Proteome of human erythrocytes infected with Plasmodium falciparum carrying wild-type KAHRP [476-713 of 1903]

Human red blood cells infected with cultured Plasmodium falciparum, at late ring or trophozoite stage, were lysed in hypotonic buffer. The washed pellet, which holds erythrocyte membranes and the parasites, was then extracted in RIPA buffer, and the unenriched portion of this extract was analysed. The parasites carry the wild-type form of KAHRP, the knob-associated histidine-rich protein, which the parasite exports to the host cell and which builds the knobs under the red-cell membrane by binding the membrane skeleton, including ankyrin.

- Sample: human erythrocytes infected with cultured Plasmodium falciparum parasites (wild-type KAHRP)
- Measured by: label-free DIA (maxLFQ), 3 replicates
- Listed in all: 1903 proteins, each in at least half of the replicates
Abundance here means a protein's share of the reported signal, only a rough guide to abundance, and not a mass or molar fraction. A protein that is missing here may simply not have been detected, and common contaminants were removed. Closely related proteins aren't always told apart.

rank	gene name	accession	protein	matched species	abundance (ppm)
476	ART4	Q93070	Ecto-ADP-ribosyltransferase 4	Homo sapiens	57
477	PFLG_00620	A0A0L0CX85	Uncharacterized protein	Plasmodium falciparum	57
478	CNP	P09543	2',3'-cyclic-nucleotide 3'-phosphodiesterase	Homo sapiens	57
479	VTA1	Q9NP79	Vacuolar protein sorting-associated protein VTA1 homolog	Homo sapiens	57
480	PSMC4	P43686	26S proteasome regulatory subunit 6B	Homo sapiens	57
481	PFLG_00658	A0A0L0CVX4	SNF2-family protein	Plasmodium falciparum	56
482	HSP90B1	P14625	Endoplasmin	Homo sapiens	56
483	PFLG_02467	A0A0L0CYB3	U5 small nuclear ribonuclear protein	Plasmodium falciparum	56
484	CCT6A	P40227	T-complex protein 1 subunit zeta	Homo sapiens	56
485	PFLG_01932	A0A0L0CWB5	Multidrug resistance-associated protein 2	Plasmodium falciparum	55
486	APEH	P13798	Acylamino-acid-releasing enzyme	Homo sapiens	55
487	PSMC2	P35998	26S proteasome regulatory subunit 7	Homo sapiens	55
488	PFLG_01116	A0A0L0CV75	Proteasome subunit alpha	Plasmodium falciparum	55
489	IST1	P53990	IST1 homolog	Homo sapiens	55
490	CFL1	P23528	Cofilin-1	Homo sapiens	55
491	PFLG_00427	A0A0L0CT13	GYF domain-containing protein	Plasmodium falciparum	55
492	ITIH1	P19827	Inter-alpha-trypsin inhibitor heavy chain H1	Homo sapiens	55
493	OXSR1	O95747	Serine/threonine-protein kinase OSR1	Homo sapiens	55
494	CD5L	O43866	CD5 antigen-like	Homo sapiens	54
495	PFLG_01215	A0A0L0CWN1	Proliferating-cell nucleolar antigen p120	Plasmodium falciparum	54
496	ESD	P10768	S-formylglutathione hydrolase	Homo sapiens	54
497	RAB21	Q9UL25	Ras-related protein Rab-21	Homo sapiens	54
498	PFLG_00526	A0A0L0CT59	Erythrocyte membrane-associated antigen	Plasmodium falciparum	53
499	GPLD1	P80108	Phosphatidylinositol-glycan-specific phospholipase D	Homo sapiens	53
500	AP2S1	P53680	AP-2 complex subunit sigma	Homo sapiens	53
501	PFLG_00556	A0A0L0CVI5	Uncharacterized protein	Plasmodium falciparum	53
502	PFLG_01991	A0A0L0CWG1	Uncharacterized protein	Plasmodium falciparum	53
503	PFLG_02159	A0A0L0CX51	Erythrocyte binding antigen	Plasmodium falciparum	53
504	PRKACA	P17612	cAMP-dependent protein kinase catalytic subunit alpha	Homo sapiens	52
505	PRKCSH	P14314	Glucosidase 2 subunit beta	Homo sapiens	52
506	PFLG_01115	A0A0L0CUH7	Uncharacterized protein	Plasmodium falciparum	52
507	PFLG_00559	A0A0L0CVR2	Plasmodium RESA N-terminal domain-containing protein	Plasmodium falciparum	52
508	TMED10	P49755	Transmembrane emp24 domain-containing protein 10	Homo sapiens	52
509	PFLG_01026	A0A0L0CW48	Clathrin-adaptor medium chain	Plasmodium falciparum	52
510	EEF1A1/EEF1A1P5	P68104	Elongation factor 1-alpha 1	Homo sapiens	52
511	EZR	P15311	Ezrin	Homo sapiens	52
512	SEC22B	O75396	Vesicle-trafficking protein SEC22b	Homo sapiens	52
513	PFLG_01561	A0A0L0CVZ6	26S proteasome regulatory complex subunit	Plasmodium falciparum	51
514	PFLG_01803	A0A0L0CZK8	Clathrin/coatomer adaptor adaptin-like N-terminal domain-containing protein	Plasmodium falciparum	51
515	PFLG_02997	A0A0L0D380	TNase-like domain-containing protein	Plasmodium falciparum	51
516	PFLG_02440	A0A0L0CYS1	Phosphoprotein	Plasmodium falciparum	51
517	PFLG_00950	A0A0L0CW19	Glideosome-associated protein 40	Plasmodium falciparum	51
518	PFLG_02559	A0A0L0CYI0	Glycerol-3-phosphate dehydrogenase	Plasmodium falciparum	51
519	PFLG_01385	A0A0L0CWB0	leucine--tRNA ligase	Plasmodium falciparum	51
520	HBZ	P02008	Hemoglobin subunit zeta	Homo sapiens	51
521	CAPZA1	P52907	F-actin-capping protein subunit alpha-1	Homo sapiens	51
522	ABCG2	Q9UNQ0	Broad substrate specificity ATP-binding cassette transporter ABCG2	Homo sapiens	51
523	CLU	P10909	Clusterin	Homo sapiens	51
524	PFLG_00675	A0A0L0CU22	PHD-type domain-containing protein	Plasmodium falciparum	50
525	PFLG_01768	A0A0L0CW12	Asparagine-rich antigen	Plasmodium falciparum	50
526	MIF	P14174	Macrophage migration inhibitory factor	Homo sapiens	50
527	PGRMC2	O15173	Membrane-associated progesterone receptor component 2	Homo sapiens	50
528	AHSG	P02765	Alpha-2-HS-glycoprotein	Homo sapiens	50
529	RUVBL1	Q9Y265	RuvB-like 1	Homo sapiens	50
530	QDPR	P09417	Dihydropteridine reductase	Homo sapiens	50
531	PDCD6IP	Q8WUM4	Programmed cell death 6-interacting protein	Homo sapiens	50
532	PFLG_00330	A0A0L0CSU8	U5 small nuclear ribonucleoprotein-specific protein	Plasmodium falciparum	49
533	PFLG_00123	A0A0L0CSD2	Polymorphic antigen	Plasmodium falciparum	49
534	ERP44	Q9BS26	Endoplasmic reticulum resident protein 44	Homo sapiens	49
535	GFUS	Q13630	GDP-L-fucose synthase	Homo sapiens	49
536	IGLV3-25/IGLV3-10	P01717	Immunoglobulin lambda variable 3-25	Homo sapiens	49
537	ITIH2	P19823	Inter-alpha-trypsin inhibitor heavy chain H2	Homo sapiens	48
538	PFLG_00229	A0A0L0CSJ2	Erythrocyte membrane protein 1	Plasmodium falciparum	48
539	PFLG_00600	A0A0L0CTE9	Nuclear cap-binding protein subunit 2	Plasmodium falciparum	48
540	PFLG_02646	A0A0L0CYS9	Cell differentiation protein rcd1	Plasmodium falciparum	48
541	PFLG_01027	A0A0L0CWS8	26S proteasome regulatory subunit 7	Plasmodium falciparum	48
542	TUBB4B	P68371	Tubulin beta-4B chain	Homo sapiens	48
543	ABCC4	O15439	ATP-binding cassette sub-family C member 4	Homo sapiens	48
544	PFLG_02875	A0A0L0D067	EH domain-containing protein	Plasmodium falciparum	48
545	PFLG_02031	A0A0L0CWJ9	Serine/threonine-protein phosphatase PGAM5, mitochondrial	Plasmodium falciparum	47
546	AP2A1	O95782	AP-2 complex subunit alpha-1	Homo sapiens	47
547	CCT2	P78371	T-complex protein 1 subunit beta	Homo sapiens	47
548	CALR	P27797	Calreticulin	Homo sapiens	47
549	PFLG_03009	A0A0L0D391	Replication factor C	Plasmodium falciparum	47
550	TMX1	Q9H3N1	Thioredoxin-related transmembrane protein 1	Homo sapiens	47
551	PFLG_01297	A0A0L0CVR9	U5 small nuclear ribonuclear protein	Plasmodium falciparum	47
552	PFLG_00725	A0A0L0CWL5	Ribosomal protein L10	Plasmodium falciparum	47
553	TCP1	P17987	T-complex protein 1 subunit alpha	Homo sapiens	46
554	PFLG_02341	A0A0L0CYC3	Profilin	Plasmodium falciparum	46
555	MAPRE1	Q15691	Microtubule-associated protein RP/EB family member 1	Homo sapiens	46
556	PFLG_00686	A0A0L0CTW2	Protein tyrosine phosphatase	Plasmodium falciparum	46
557	PFLG_01903	A0A0L0CVY8	Uncharacterized protein	Plasmodium falciparum	46
558	PEF1	Q9UBV8	Peflin	Homo sapiens	46
559	PFLG_02493	A0A0L0CYI4	Replication factor a protein	Plasmodium falciparum	46
560	PFLG_02435	A0A0L0CXA3	RRM domain-containing protein	Plasmodium falciparum	46
561	OLA1	Q9NTK5	Obg-like ATPase 1	Homo sapiens	46
562	PFLG_01588	A0A0L0CUZ6	Ubiquitin carboxyl-terminal hydrolase	Plasmodium falciparum	46
563	MNDA	P41218	Myeloid cell nuclear differentiation antigen	Homo sapiens	46
564	PFLG_02909	A0A0L0D0I5	Phoshoprotein 300	Plasmodium falciparum	45
565	RHOA	P61586	Transforming protein RhoA	Homo sapiens	45
566	ACSL6	Q9UKU0	Long-chain-fatty-acid--CoA ligase 6	Homo sapiens	45
567	SORD	Q00796	Sorbitol dehydrogenase	Homo sapiens	45
568	PFLG_01905	A0A0L0CWI8	Uncharacterized protein	Plasmodium falciparum	45
569	BICDL1	Q6ZP65	BICD family-like cargo adapter 1	Homo sapiens	45
570	ACSL4	O60488	Long-chain-fatty-acid--CoA ligase 4	Homo sapiens	45
571	PFLG_02345	A0A0L0D0C5	26S proteasome subunit	Plasmodium falciparum	45
572	PFLG_00530	A0A0L0CUE6	RNA helicase	Plasmodium falciparum	45
573	PFLG_01160	A0A0L0CVY4	DNA mismatch repair protein	Plasmodium falciparum	44
574	PFLG_01236	A0A0L0CUB6	Transcriptional adaptor	Plasmodium falciparum	44
575	HNRNPA1	P09651	Heterogeneous nuclear ribonucleoprotein A1	Homo sapiens	44
576	EIF5	P55010	Eukaryotic translation initiation factor 5	Homo sapiens	44
577	DAAM1	Q9Y4D1	Disheveled-associated activator of morphogenesis 1	Homo sapiens	44
578	GPX4	P36969	Phospholipid hydroperoxide glutathione peroxidase GPX4	Homo sapiens	44
579	PFLG_00549	A0A0L0CT44	RNA helicase	Plasmodium falciparum	44
580	PFLG_01219	A0A0L0CUC5	Exoribonuclease	Plasmodium falciparum	43
581	XPO1	O14980	Exportin-1	Homo sapiens	43
582	PFLG_00548	A0A0L0CT93	Transcription factor	Plasmodium falciparum	43
583	PFLG_00452	A0A0L0CTE0	Uncharacterized protein	Plasmodium falciparum	43
584	PSMD5	Q16401	26S proteasome non-ATPase regulatory subunit 5	Homo sapiens	43
585	RAB1B	Q9H0U4	Ras-related protein Rab-1B	Homo sapiens	43
586	NAP1L4	Q99733	Nucleosome assembly protein 1-like 4	Homo sapiens	43
587	GNAQ	P50148	Guanine nucleotide-binding protein G(q) subunit alpha	Homo sapiens	43
588	BANF1	O75531	Barrier-to-autointegration factor	Homo sapiens	43
589	PNPLA6	Q8IY17	Patatin-like phospholipase domain-containing protein 6	Homo sapiens	43
590	F9	P00740	Coagulation factor IX	Homo sapiens	42
591	PFLG_02825	A0A0L0D2Y2	Uncharacterized protein	Plasmodium falciparum	42
592	LRRC57	Q8N9N7	Leucine-rich repeat-containing protein 57	Homo sapiens	42
593	NCEH1	Q6PIU2	Neutral cholesterol ester hydrolase 1	Homo sapiens	42
594	PFLG_00582	A0A0L0CSS5	glycine hydroxymethyltransferase	Plasmodium falciparum	42
595	YWHAG	P61981	14-3-3 protein gamma	Homo sapiens	42
596	DCXR	Q7Z4W1	L-xylulose reductase	Homo sapiens	41
597	PFLG_01709	A0A0L0CVS8	DNAJC7 protein	Plasmodium falciparum	41
598	PFLG_00870	A0A0L0CTU9	2-oxoisovalerate dehydrogenase subunit alpha	Plasmodium falciparum	41
599	PFLG_00928	A0A0L0CU10	Phosphorylated adapter RNA export protein RNA-binding domain-containing protein	Plasmodium falciparum	41
600	PFLG_01924	A0A0L0CXK1	glutamine--tRNA ligase	Plasmodium falciparum	41
601	CFB	P00751	Complement factor B	Homo sapiens	41
602	ATP2B1	P20020	Plasma membrane calcium-transporting ATPase 1	Homo sapiens	41
603	LGALS9/LGALS9B/LGALS9C	O00182	Galectin-9	Homo sapiens	41
604	PFLG_02104	A0A0L0CZA6	Splicing factor	Plasmodium falciparum	41
605	SH3BGRL3	Q9H299	SH3 domain-binding glutamic acid-rich-like protein 3	Homo sapiens	41
606	PFLG_01605	A0A0L0D114	RNA polymerase subunit 8c	Plasmodium falciparum	41
607	PFLG_01892	A0A0L0CVR3	Organelle processing peptidase	Plasmodium falciparum	41
608	PFLG_03068	A0A0L0D2R8	Nucleotide exchange factor Fes1 domain-containing protein	Plasmodium falciparum	41
609	PFLG_01369	A0A0L0CWJ8	Guanylyl cyclase	Plasmodium falciparum	41
610	PFLG_02894	A0A0L0D086	Rhomboid-like protease	Plasmodium falciparum	41
611	PFLG_01743	A0A0L0CW23	Hemerythrin domain-containing protein	Plasmodium falciparum	40
612	WBP2	Q969T9	WW domain-binding protein 2	Homo sapiens	40
613	PFLG_02379	A0A0L0CXS0	isoleucine--tRNA ligase	Plasmodium falciparum	40
614	PFLG_00558	A0A0L0CVA8	Replication factor a protein	Plasmodium falciparum	40
615	PFLG_03072	A0A0L0D3E1	PUA domain-containing protein	Plasmodium falciparum	40
616	PFLG_02195	A0A0L0CX26	Aconitate hydratase	Plasmodium falciparum	40
617	PARK7	Q99497	Parkinson disease protein 7	Homo sapiens	40
618	PFLG_00815	A0A0L0CXE1	histone acetyltransferase	Plasmodium falciparum	40
619	REEP5	Q00765	Receptor expression-enhancing protein 5	Homo sapiens	40
620	PFLG_02245	A0A0L0CXJ2	Ptc7p phosphatase	Plasmodium falciparum	40
621	PFLG_02032	A0A0L0CZ45	26s proteasome aaa-ATPase subunit Rpt3	Plasmodium falciparum	40
622	BPGM	P07738	Bisphosphoglycerate mutase	Homo sapiens	40
623	PFLG_00196	A0A0L0CUX7	Beta-soluble nsf attachment protein	Plasmodium falciparum	39
624	SH3GLB2	Q9NR46	Endophilin-B2	Homo sapiens	39
625	HS6ST3	Q8IZP7	Heparan-sulfate 6-O-sulfotransferase 3	Homo sapiens	39
626	PFLG_01379	A0A0L0CZ74	CCAAT-box DNA binding protein subunit B	Plasmodium falciparum	39
627	PFLG_01049	A0A0L0CXU3	Putative rRNA methyltransferase	Plasmodium falciparum	39
628	BLMH	Q13867	Bleomycin hydrolase	Homo sapiens	39
629	PROC	P04070	Vitamin K-dependent protein C	Homo sapiens	39
630	PFLG_02369	A0A0L0D066	DNA replication licensing factor MCM2	Plasmodium falciparum	39
631	DNM2	P50570	Dynamin-2	Homo sapiens	39
632	MCTS1	Q9ULC4	Malignant T-cell-amplified sequence 1	Homo sapiens	39
633	SAA4	P35542	Serum amyloid A-4 protein	Homo sapiens	39
634	PFLG_01446	A0A0L0CUP1	ATP synthase subunit alpha	Plasmodium falciparum	39
635	YOD1	Q5VVQ6	Ubiquitin thioesterase OTU1	Homo sapiens	39
636	AP2B1	P63010	AP-2 complex subunit beta	Homo sapiens	39
637	PFLG_00114	A0A0L0CSD5	RNA pseudouridylate synthase	Plasmodium falciparum	38
638	PSMD2	Q13200	26S proteasome non-ATPase regulatory subunit 2	Homo sapiens	38
639	PSMB5	P28074	Proteasome subunit beta type-5	Homo sapiens	38
640	ACLY	P53396	ATP-citrate synthase	Homo sapiens	38
641	UGGT1	Q9NYU2	UDP-glucose:glycoprotein glucosyltransferase 1	Homo sapiens	38
642	PFLG_01558	A0A0L0CX53	choline-phosphate cytidylyltransferase	Plasmodium falciparum	38
643	TRAP1	Q12931	Heat shock protein 75 kDa, mitochondrial	Homo sapiens	38
644	SLC16A1	P53985	Monocarboxylate transporter 1	Homo sapiens	38
645	BOLA2	Q9H3K6	BolA-like protein 2	Homo sapiens	38
646	IGKC	P01834	Immunoglobulin kappa constant	Homo sapiens	38
647	CAPN5	O15484	Calpain-5	Homo sapiens	38
648	AIDA	Q96BJ3	Axin interactor, dorsalization-associated protein	Homo sapiens	37
649	APOL1	O14791	Apolipoprotein L1	Homo sapiens	37
650	PFLG_01304	A0A0L0CW95	Sec16 Sec23-binding domain-containing protein	Plasmodium falciparum	37
651	AHCY	P23526	Adenosylhomocysteinase	Homo sapiens	37
652	PFLG_03064	A0A0L0D0F2	Uncharacterized protein	Plasmodium falciparum	37
653	PITPNA	Q00169	Phosphatidylinositol transfer protein alpha isoform	Homo sapiens	37
654	PI4K2A	Q9BTU6	Phosphatidylinositol 4-kinase type 2-alpha	Homo sapiens	37
655	TPP2	P29144	Tripeptidyl-peptidase 2	Homo sapiens	37
656	SLC30A1	Q9Y6M5	Proton-coupled zinc antiporter SLC30A1	Homo sapiens	37
657	EHD1	Q9H4M9	EH domain-containing protein 1	Homo sapiens	37
658	PFLG_00412	A0A0L0CSV1	NAD synthase	Plasmodium falciparum	37
659	UBE2D3/UBE2D2	P61077	Ubiquitin-conjugating enzyme E2 D3	Homo sapiens	37
660	PFLG_02410	A0A0L0D0V9	Uncharacterized protein	Plasmodium falciparum	37
661	KPNB1	Q14974	Importin subunit beta-1	Homo sapiens	37
662	PFLG_00665	A0A0L0CVE9	CHCH domain-containing protein	Plasmodium falciparum	37
663	SMIM5	Q71RC9	Small integral membrane protein 5	Homo sapiens	36
664	PFLG_01792	A0A0L0CVK4	Reticulocyte binding protein 2	Plasmodium falciparum	36
665	PFLG_02998	A0A0L0D065	Signal recognition particle subunit SRP72	Plasmodium falciparum	36
666	USP5	P45974	Ubiquitin carboxyl-terminal hydrolase 5	Homo sapiens	36
667	PFLG_02472	A0A0L0CZB5	AP complex subunit sigma	Plasmodium falciparum	36
668	PSMB3	P49720	Proteasome subunit beta type-3	Homo sapiens	36
669	PFLG_02603	A0A0L0CZE2	DNAJ-containing protein X-domain domain-containing protein	Plasmodium falciparum	36
670	GPX1	P07203	Glutathione peroxidase 1	Homo sapiens	36
671	PFLG_01404	A0A0L0CWL4	Endoplasmic reticulum oxidoreductin	Plasmodium falciparum	36
672	HBQ1	P09105	Hemoglobin subunit theta-1	Homo sapiens	35
673	PFLG_03160	A0A0L0D0B5	Uncharacterized protein	Plasmodium falciparum	35
674	PFLG_02792	A0A0L0D020	3-methyl-2-oxobutanoate dehydrogenase (2-methylpropanoyl-transferring)	Plasmodium falciparum	35
675	IPO7	O95373	Importin-7	Homo sapiens	35
676	PSMG2	Q969U7	Proteasome assembly chaperone 2	Homo sapiens	35
677	RAB18	Q9NP72	Ras-related protein Rab-18	Homo sapiens	35
678	ABCC1	P33527	Multidrug resistance-associated protein 1	Homo sapiens	35
679	TMEM63B	Q5T3F8	Mechanosensitive cation channel TMEM63B	Homo sapiens	35
680	YWHAB	P31946	14-3-3 protein beta/alpha	Homo sapiens	35
681	PFLG_00136	A0A0L0CS93	Rhoptry neck protein 2	Plasmodium falciparum	35
682	PFLG_01745	A0A0L0CYI6	NADPH--hemoprotein reductase	Plasmodium falciparum	35
683	FERMT3	Q86UX7	Fermitin family homolog 3	Homo sapiens	35
684	TMBIM1	Q969X1	Protein lifeguard 3	Homo sapiens	35
685	ALB	P02768	Albumin	Homo sapiens	34
686	GDE1	Q9NZC3	Glycerophosphodiester phosphodiesterase 1	Homo sapiens	34
687	PFLG_00960	A0A0L0CWZ3	glutamate--cysteine ligase	Plasmodium falciparum	34
688	PFLG_01111	A0A0L0CUF3	Rifin	Plasmodium falciparum	34
689	UBE2V1	Q13404	Ubiquitin-conjugating enzyme E2 variant 1	Homo sapiens	34
690	GCLC	P48506	Glutamate--cysteine ligase catalytic subunit	Homo sapiens	34
691	PFLG_02814	A0A0L0CZK0	Diadenosine tetraphosphate synthetase	Plasmodium falciparum	34
692	PFLG_02108	A0A0L0CXL0	Prespore-specific protein	Plasmodium falciparum	34
693	TMEM30A	Q9NV96	Cell cycle control protein 50A	Homo sapiens	34
694	ARG1	P05089	Arginase-1	Homo sapiens	34
695	PFLG_01413	A0A0L0CUY0	Uncharacterized protein	Plasmodium falciparum	34
696	PFLG_02166	A0A0L0CZH7	Transmembrane protein	Plasmodium falciparum	34
697	PFLG_02456	A0A0L0CXY2	ATP-dependent acyl-CoA synthetase	Plasmodium falciparum	34
698	PFLG_02319	A0A0L0CXH4	Glutamic acid-rich protein	Plasmodium falciparum	34
699	AP2M1	Q96CW1	AP-2 complex subunit mu	Homo sapiens	34
700	PDCD6	O75340	Programmed cell death protein 6	Homo sapiens	34
701	PFLG_02299	A0A0L0CX06	Replication factor C subunit 1	Plasmodium falciparum	34
702	PFLG_02533	A0A0L0CYX1	Ubiquitin conjugation factor E4	Plasmodium falciparum	34
703	PFLG_01058	A0A0L0CUY5	S-adenosylmethionine decarboxylase-ornithine decarboxylase	Plasmodium falciparum	33
704	PFLG_01025	A0A0L0CZ49	ATP synthase subunit gamma	Plasmodium falciparum	33
705	PFLG_02662	A0A0L0CYF3	Splicing factor 3B subunit 2	Plasmodium falciparum	33
706	PFLG_00890	A0A0L0CWB3	DEAD/DEAH box helicase	Plasmodium falciparum	33
707	PSMD9	O00233	26S proteasome non-ATPase regulatory subunit 9	Homo sapiens	33
708	PFLG_02757	A0A0L0D006	Threonyl-tRNA synthetase	Plasmodium falciparum	33
709	PFLG_01544	A0A0L0CVK3	Erythrocyte membrane protein	Plasmodium falciparum	33
710	ATL3	Q6DD88	Atlastin-3	Homo sapiens	33
711	PFLG_01362	A0A0L0CUY9	ABC transporter domain-containing protein	Plasmodium falciparum	33
712	TUBA1A/TUBA1C	Q71U36	Tubulin alpha-1A chain	Homo sapiens	33
713	CUL3	Q13618	Cullin-3	Homo sapiens	33